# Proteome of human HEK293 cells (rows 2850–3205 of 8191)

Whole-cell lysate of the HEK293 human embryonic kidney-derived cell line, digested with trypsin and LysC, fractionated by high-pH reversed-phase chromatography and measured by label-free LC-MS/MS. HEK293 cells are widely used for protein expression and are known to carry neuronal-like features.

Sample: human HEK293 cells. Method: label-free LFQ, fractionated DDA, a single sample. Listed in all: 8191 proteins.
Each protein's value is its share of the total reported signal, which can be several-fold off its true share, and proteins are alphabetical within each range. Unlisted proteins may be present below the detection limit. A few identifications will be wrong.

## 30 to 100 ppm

  A0A1W2PRB8 – Cofactor required for Sp1 transcriptional activation subunit 6
  AAR2
  ABCC4
  ABT1
  ACO1
  ACSL1
  ACTR10
  ADAM10
  ADPGK
  AFG2B
  AGFG1
  ALDH5A1
  ALDH6A1
  ANAPC2
  APIP
  APOO
  ARF6
  ARIH2
  ARL6IP4
  ARMH3
  ARPC1A
  ARRB2
  AS3MT
  ASCC2
  ASF1A
  ASMTL
  ATAD3B
  ATL2
  ATP6V1F
  ATPAF1
  AUP1
  AURKB
  B3KXN9 – 2-aminoethanethiol dioxygenase
  B4DN80 – Peptidyl-prolyl cis-trans isomerase
  BAIAP2L1
  BAZ2A
  BCKDHA
  BCL2L13
  BCS1L
  BLOC1S2
  BPNT2
  BRAT1
  C11orf68
  C2CD5
  C8orf33
  C9orf78
  CACNA2D1
  CAND2
  CCNB1
  CD63
  CD99
  CDCA8
  CDK5RAP2
  CDKN2AIP
  CENPE
  CEP290
  CFDP1
  CHCHD4
  CHD3
  CHMP2B
  CHMP5
  COG5
  COIL
  COPS7B
  COX17
  CRLF3
  CWC15
  DBT
  DDB2
  DDRGK1
  DHPS
  DHX40
  DIAPH3
  DNAJC19
  DNAJC5
  DOHH
  DUSP3
  EARS2
  EEF2K
  EGLN1
  EHMT2
  EIF2AK4
  ELMOD2
  ELP2
  ENO2
  EPS8
  ERAL1
  ERCC2
  ERCC3
  EXOC8
  FAIM
  FAM3C
  FAM91A1
  FAR1
  FHOD1
  GATC
  GBA1
  GEMIN2
  GID8
  GINS3
  GINS4
  GNA13
  GNG12
  GNS
  GPATCH8
  GPCPD1
  GRK2
  GSN
  GTF2E2
  GTPBP10
  HAUS6
  HDHD3
  HMGA2
  HMMR
  IFT25
  INPPL1
  INTS4
  INTS6
  INTS7
  IQGAP2
  IRF2BPL
  IST1
  ITCH
  ITSN1
  IWS1
  JMJD6
  KAT7
  KATNA1
  KIAA1033
  KIF15
  KIFC1
  KMT2C
  L2HGDH
  LAMB1
  LANCL2
  LGALS1
  LGALS3BP
  LIMK2
  LIN28B
  LLPH
  LMAN2L
  LNPEP
  LSM14B
  LUZP1
  MAGT1
  MAVS
  MECP2
  MED12
  MELTF
  METTL16
  MGST3
  MICAL3
  MKRN2
  MMTAG2
  MPHOSPH8
  MRPL41
  MRPL57
  MRPS16
  MRPS24
  MRPS26
  MRPS30
  MT-CO1
  MT-CO3
  MTHFS
  MYO9B
  NAA20
  NAA35
  NAGK
  NCAPG2
  NCBP3
  NCOR2
  NDUFA6
  NDUFAF1
  NDUFAF3
  NEK7
  NELFE
  NFYC
  NME3
  NOM1
  NRBP1
  NSD2
  NTMT1
  NUB1
  NUMB
  NXN
  OS9
  OSBPL11
  OTUD4
  PAK1IP1
  PARG
  PATL1
  PAWR
  PCBD1
  PDCD2L
  PEF1
  PEX14
  PEX5
  PHACTR4
  PI4KB
  PIGT
  PIR
  PKN1
  PKP2
  PLEKHA5
  PLXNA2
  PML
  PMVK
  PNKP
  POLD3
  POLR2L
  POLR3B
  POLR3D
  POLR3E
  POM121C
  PPCS
  PPFIBP1
  PPIG
  PPIL2
  PPP2R1B
  PPP2R5E
  PRCC
  PRKCA
  PRKCI
  PRPF38B
  PRPF39
  PRRC2B
  PSME3IP1
  PTK2
  PUDP
  PURA
  QNG1
  QSOX2
  RAB11FIP1
  RAB18
  RABGGTB
  RACGAP1
  RAP2B
  RBM19
  RBM42
  RBM5
  RCC1L
  RCOR1
  RDH14
  RELCH
  RHOT1
  RIOK1
  RMC1
  RNF126
  RNF214
  RPE
  RPS19BP1
  RPS6KB1
  RPUSD2
  RRP8
  RTN1
  RUFY1
  SAP30BP
  SAR1B
  SASH1
  SASS6
  SBF1
  SBNO1
  SCAMP1
  SCLY
  SCO2
  SCYL2
  SEC11A
  SEC62
  SEL1L
  SEPTIN10
  SERF2
  SETD1A
  SETDB1
  SGPL1
  SH3BGRL3
  SIRT1
  SLC30A9
  SLC35A4
  SLFN11
  SMARCAD1
  SMARCB1
  SMC5
  SMC6
  SNAP29
  SNAPIN
  SPAG5
  SPATS2L
  SPC24
  SPCS1
  SPECC1L
  SPTLC2
  SSU72
  STEAP3
  STX12
  STX4
  STX5
  STX8
  STXBP1
  SURF4
  TATDN1
  TBC1D10B
  TBC1D13
  TBC1D23
  TBK1
  TCEAL4
  TCF20
  TCF25
  TFCP2
  TIA1
  TIGAR
  TIMELESS
  TIMM23/TIMM23B
  TIMMDC1
  TK1
  TMEM165
  TMSB15A/TMSB15B
  TMT1A
  TNC
  TPMT
  TRIP10
  TRIP4
  TRMT5
  TSC2
  TTC5
  TUBB3
  TUBB4A
  TUBGCP4
  UBAP2
  UBE2V2
  UBP1
  UBXN4
  UNG
  USP13
  USP34
  USP36
  VAMP7
  VPS18
  VPS26B
  VPS28
  VPS35L
  VPS51
  VPS52
  WASL
  WDR55
  WTAP
  YTHDC1
  ZBTB10
  ZFP91
  ZGPAT
  ZMYM2
  ZMYM3
  ZMYND8
  ZNF512B
  ZNF557
  ZNF622
  ZZEF1